**Oleosin (Os09g0324000), Oryza sativa**

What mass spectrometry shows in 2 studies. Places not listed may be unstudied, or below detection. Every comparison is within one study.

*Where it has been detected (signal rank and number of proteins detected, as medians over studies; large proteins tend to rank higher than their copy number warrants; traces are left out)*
- seed	no. 810 of 6000 (1 study)

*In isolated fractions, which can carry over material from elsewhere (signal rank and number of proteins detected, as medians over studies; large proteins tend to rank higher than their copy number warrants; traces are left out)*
- mature grain, starch granules	no. 86 of 1200 (1 study)

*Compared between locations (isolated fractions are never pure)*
- Oryza sativa; seed vs leaf: 92x higher (n=3)